## Protein content of bronchoalveolar lavage fluid from mechanically ventilated human patients with COVID-19 pneumonia (rows 1–241 of 725)

Bronchoalveolar lavage fluid was collected by bronchoscopy or a non-bronchoscopic method from adults with severe COVID-19 pneumonia needing mechanical ventilation in an intensive care unit. The samples come from the first lavage after enrolment. In severe pneumonia the alveolar barrier leaks, so lavage fluid carries many plasma proteins as well as proteins made locally in the lung.

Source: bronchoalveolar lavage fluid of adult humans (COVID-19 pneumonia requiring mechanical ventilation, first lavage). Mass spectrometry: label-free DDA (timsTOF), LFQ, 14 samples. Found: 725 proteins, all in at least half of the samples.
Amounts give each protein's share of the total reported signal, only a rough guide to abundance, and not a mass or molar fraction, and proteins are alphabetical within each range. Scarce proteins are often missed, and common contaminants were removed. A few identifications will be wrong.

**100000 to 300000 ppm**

| symbol | name |
| --- | --- |
| ALB | Albumin |

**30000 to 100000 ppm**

| gene | protein name |
| --- | --- |
| IGHA1 | Immunoglobulin heavy constant alpha 1 |
| IGLL5 | Immunoglobulin lambda-like polypeptide 5 |
| SERPINA1 | Alpha-1-antitrypsin |

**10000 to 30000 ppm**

| symbol | description |
| --- | --- |
| ACTB | Actin, cytoplasmic 1 |
| APOA1 | Apolipoprotein A-I |
| FGA | Fibrinogen alpha chain |
| GC | Vitamin D-binding protein |
| H2AC11/H2AC14/H2AC12/… | Histone H2A type 1 |
| HBA1 | Hemoglobin subunit alpha |
| HBB | Hemoglobin subunit beta |
| HP | Haptoglobin |
| IGLC3 | Immunoglobulin lambda constant 3 |
| LTF | Lactotransferrin |
| LYZ | Lysozyme C |
| ORM1 | Alpha-1-acid glycoprotein 1 |
| S100A9 | Protein S100-A9 |
| SCGB1A1 | Uteroglobin |
| SERPINA3 | Alpha-1-antichymotrypsin |
| TF | Serotransferrin |
| TMSB4X | Thymosin beta-4 |

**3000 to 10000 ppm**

| symbol | protein name |
| --- | --- |
| A1BG | Alpha-1B-glycoprotein |
| A2M | Alpha-2-macroglobulin |
| ACTA1/ACTC1/ACTA2/… | Actin, alpha skeletal muscle |
| ALDOA | Fructose-bisphosphate aldolase A |
| APOH | Beta-2-glycoprotein 1 |
| AZGP1 | Zinc-alpha-2-glycoprotein |
| B2M | Beta-2-microglobulin |
| BASP1 | Brain acid soluble protein 1 |
| C3 | Complement C3 |
| CFB | Complement factor B |
| CFH | Complement factor H |
| CP | Ceruloplasmin |
| FGB | Fibrinogen beta chain |
| FGG | Fibrinogen gamma chain |
| GSN | Gelsolin |
| H4C1 | Histone H4 |
| HPX | Hemopexin |
| IGHG2 | Immunoglobulin heavy constant gamma 2 |
| IGKV3-20 | Immunoglobulin kappa variable 3-20 |
| JCHAIN | Immunoglobulin J chain |
| KNG1 | Kininogen-1 |
| LCN2 | Neutrophil gelatinase-associated lipocalin |
| MARCKS | Myristoylated alanine-rich C-kinase substrate |
| MSN | Moesin |
| MYH9 | Myosin-9 |
| ORM2 | Alpha-1-acid glycoprotein 2 |
| PIGR | Polymeric immunoglobulin receptor |
| S100A12 | Protein S100-A12 |
| S100A8 | Protein S100-A8 |
| SERPINC1 | Antithrombin-III |
| SERPING1 | Plasma protease C1 inhibitor |
| TTR | Transthyretin |

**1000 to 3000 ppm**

| symbol | protein name |
| --- | --- |
| AGT | Angiotensinogen |
| AHSG | Alpha-2-HS-glycoprotein |
| ANXA1 | Annexin A1 |
| APOA2 | Apolipoprotein A-II |
| APOA4 | Apolipoprotein A-IV |
| APOE | Apolipoprotein E |
| ARHGDIB | Rho GDP-dissociation inhibitor 2 |
| ARPC4 | Actin-related protein 2/3 complex subunit 4 |
| C1QB | Complement C1q subcomponent subunit B |
| C4B | Complement C4-B |
| C9 | Complement component C9 |
| CA1 | Carbonic anhydrase 1 |
| CAT | Catalase |
| CFI | Complement factor I |
| CFL1 | Cofilin-1 |
| CLU | Clusterin |
| CORO1A | Coronin-1A |
| DMBT1 | Scavenger receptor cysteine-rich domain-containing protein DMBT1 |
| ELANE | Neutrophil elastase |
| ENO1 | Alpha-enolase |
| EZR | Ezrin |
| F2 | Prothrombin |
| FN1 | Fibronectin |
| GAPDH | Glyceraldehyde-3-phosphate dehydrogenase |
| GSTP1 | Glutathione S-transferase P |
| H2BC9/H2BC15/H2BC4/… | Histone H2B type 1-H |
| HNRNPDL | Heterogeneous nuclear ribonucleoprotein D-like |
| HSPA1A/HSPA1B | Heat shock 70 kDa protein 1A |
| HSPA8 | Heat shock cognate 71 kDa protein |
| HSPB1 | Heat shock protein beta-1 |
| ICAM1 | Intercellular adhesion molecule 1 |
| IGHG4 | Immunoglobulin heavy constant gamma 4 |
| IGHV3-72 | Immunoglobulin heavy variable 3-72 |
| IGKV2D-28/IGKV2-28/IGKV2D-40/… | Immunoglobulin kappa variable 2D-28 |
| IGKV4-1 | Immunoglobulin kappa variable 4-1 |
| IGLV1-47 | Immunoglobulin lambda variable 1-47 |
| IGLV1-51 | Immunoglobulin lambda variable 1-51 |
| IGLV3-21 | Immunoglobulin lambda variable 3-21 |
| ITIH4 | ITIH4 protein |
| LCP1 | Plastin-2 |
| LRG1 | Leucine-rich alpha-2-glycoprotein |
| LSP1 | Lymphocyte-specific protein 1 |
| MANF | Mesencephalic astrocyte-derived neurotrophic factor |
| MPO | Myeloperoxidase |
| MUC5AC | Mucin-5AC |
| NHERF1 | Na(+)/H(+) exchange regulatory cofactor NHE-RF1 |
| NLRP12 | NACHT, LRR and PYD domains-containing protein 12 |
| PFN1 | Profilin-1 |
| PLG | Plasminogen |
| PPIA | Peptidyl-prolyl cis-trans isomerase A |
| PRR4 | Proline-rich protein 4 |
| PRTN3 | Myeloblastin |
| S100A11 | Protein S100-A11 |
| S100A6 | Protein S100-A6 |
| S100P | Protein S100-P |
| SAA1 | Serum amyloid A-1 protein |
| SERPINF2 | Alpha-2-antiplasmin |
| SFTPA1/SFTPA2 | Pulmonary surfactant-associated protein A1 |
| SFTPB | Pulmonary surfactant-associated protein B |
| SH3BGRL3 | SH3 domain-binding glutamic acid-rich-like protein 3 |
| SLPI | Antileukoproteinase |
| SMARCA2/SMARCA4 | SWI/SNF-related matrix-associated actin-dependent regulator of chromatin subfamily A member 2 |
| SOD1 | Superoxide dismutase [Cu-Zn] |
| TAGLN2 | Transgelin-2 |
| TKT | Transketolase |
| TPI1 | Triosephosphate isomerase |
| TPM3 | Tropomyosin alpha-3 chain |
| TPPP3 | Tubulin polymerization-promoting protein family member 3 |
| UBC | Polyubiquitin-C |
| USP19 | Ubiquitin carboxyl-terminal hydrolase 19 |
| VASP | Vasodilator-stimulated phosphoprotein |
| VIM | Vimentin |
| YWHAE | 14-3-3 protein epsilon |

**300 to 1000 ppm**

| gene | protein name |
| --- | --- |
| ACTN4 | Alpha-actinin-4 |
| AFM | Afamin |
| AGR2 | Anterior gradient protein 2 homolog |
| ALPL | Alkaline phosphatase, tissue-nonspecific isozyme |
| AMBP | Protein AMBP |
| ANP32A | Acidic leucine-rich nuclear phosphoprotein 32 family member A |
| ANXA3 | Annexin A3 |
| APOD | Apolipoprotein D |
| APOL1 | Apolipoprotein L1 |
| ARPC1B | Actin-related protein 2/3 complex subunit 1B |
| ATP6V1G1 | V-type proton ATPase subunit G 1 |
| BPIFB1 | BPI fold-containing family B member 1 |
| C1QA | Complement C1q subcomponent subunit A |
| C1R | Complement C1r subcomponent |
| C4BPA | C4b-binding protein alpha chain |
| C6 | Complement component C6 |
| CA6 | Carbonic anhydrase 6 |
| CALM1 | Calmodulin |
| CALR | Calreticulin |
| CAP1 | Adenylyl cyclase-associated protein 1 |
| CAPG | Macrophage-capping protein |
| CAPS | Calcyphosin |
| CAST | Calpastatin |
| CD44 | CD44 antigen |
| CDV3 | Protein CDV3 homolog |
| CEACAM6 | Cell adhesion molecule CEACAM6 |
| CFHR1 | Complement factor H-related protein 1 |
| CLIC1 | Chloride intracellular channel protein 1 |
| CLIC6 | Chloride intracellular channel protein 6 |
| CNTRL | Centriolin |
| CST3 | Cystatin-C |
| CSTB | Cystatin-B |
| CTSG | Cathepsin G |
| DBI | Acyl-CoA-binding protein |
| DDT/DDTL | D-dopachrome decarboxylase |
| DEFA3/DEFA1 | Neutrophil defensin 3 |
| ECM1 | Extracellular matrix protein 1 |
| EFEMP1 | EGF-containing fibulin-like extracellular matrix protein 1 |
| EFHD2 | EF-hand domain-containing protein D2 |
| FBLN1 | Fibulin-1 |
| FCGBP | IgGFc-binding protein |
| FKBP4 | Peptidyl-prolyl cis-trans isomerase FKBP4 |
| FLNA | Filamin-A |
| FTH1 | Ferritin heavy chain |
| FTL | Ferritin light chain |
| GNB1 | Guanine nucleotide-binding protein G(I)/G(S)/G(T) subunit beta-1 |
| GPI | Glucose-6-phosphate isomerase |
| H1-4 | Histone H1.4 |
| H1-5 | Histone H1.5 |
| H2AC21 | Histone H2A type 2-B |
| H3C1/H3C15/H3-4 | Histone H3.1 |
| HCLS1 | Hematopoietic lineage cell-specific protein |
| HMGB1 | High mobility group protein B1 |
| HMGB2 | High mobility group protein B2 |
| HNRNPC | Heterogeneous nuclear ribonucleoproteins C1/C2 |
| HRG | Histidine-rich glycoprotein |
| HSP90AA1 | Heat shock protein HSP 90-alpha |
| HSPA4 | Heat shock 70 kDa protein 4 |
| HSPA5 | Endoplasmic reticulum chaperone BiP |
| IGFBP2 | Insulin-like growth factor-binding protein 2 |
| IGHV3-15 | Immunoglobulin heavy variable 3-15 |
| IGHV3-74 | Immunoglobulin heavy variable 3-74 |
| IGKC | Immunoglobulin kappa constant |
| IGKV1D-33 | Immunoglobulin kappa variable 1D-33 |
| IGKV2-30 | Immunoglobulin kappa variable 2-30 |
| IGKV6D-21 | Immunoglobulin kappa variable 6D-21 |
| IGLC7 | Immunoglobulin lambda constant 7 |
| IGLV1-40 | Immunoglobulin lambda variable 1-40 |
| ITIH2 | Inter-alpha-trypsin inhibitor heavy chain H2 |
| KIF5B | Kinesin-1 heavy chain |
| KLKB1 | Plasma kallikrein |
| LDHA | L-lactate dehydrogenase A chain |
| LDHB | L-lactate dehydrogenase B chain |
| LGALS3BP | Galectin-3-binding protein |
| LRRFIP1 | Leucine-rich repeat flightless-interacting protein 1 |
| LUM | Lumican |
| MKI67 | Proliferation marker protein Ki-67 |
| MMP9 | Matrix metalloproteinase-9 |
| MSLN | Mesothelin |
| MUC1 | Mucin-1 |
| MUC5B | Mucin-5B |
| MYL6 | Myosin light polypeptide 6 |
| NPM1 | Nucleophosmin |
| NUCB1 | Nucleobindin-1 |
| PARK7 | Parkinson disease protein 7 |
| PDIA3 | Protein disulfide-isomerase A3 |
| PEBP1 | Phosphatidylethanolamine-binding protein 1 |
| PGAM1 | Phosphoglycerate mutase 1 |
| PGK1 | Phosphoglycerate kinase 1 |
| PKM | Pyruvate kinase PKM |
| PLEK | Pleckstrin |
| PLIN3 | Perilipin-3 |
| PRDX1 | Peroxiredoxin-1 |
| PRDX5 | Peroxiredoxin-5, mitochondrial |
| PSME1 | Proteasome activator complex subunit 1 |
| PTMA | Prothymosin alpha |
| QSOX1 | Sulfhydryl oxidase 1 |
| RBP4 | Retinol-binding protein 4 |
| RCSD1 | CapZ-interacting protein |
| RHOA | Transforming protein RhoA |
| SAA2-SAA4 | SAA2-SAA4 readthrough |
| SERPINB1 | Leukocyte elastase inhibitor |
| SERPINF1 | Pigment epithelium-derived factor |
| SGSM2 | Small G protein signaling modulator 2 |
| TMSB10 | Thymosin beta-10 |
| TPM4 | Tropomyosin alpha-4 chain |
| TUBB4B | Tubulin beta-4B chain |
| TXN | Thioredoxin |
| VCP | Transitional endoplasmic reticulum ATPase |
| VTN | Vitronectin |
| WARS1 | Tryptophan--tRNA ligase, cytoplasmic |
| YWHAB | 14-3-3 protein beta/alpha |
| YWHAH | 14-3-3 protein eta |
| YWHAZ | 14-3-3 protein zeta/delta |
| ZYX | Zyxin |

Albumin heads the list, and immunoglobulin chains are prominent, including the lambda-like IGLL5, which shares peptides with lambda light chains. Neutrophil proteins S100A8, S100A9 and S100A12 are present, which fits an inflamed airway. Hemoglobin indicates some blood in the lavage.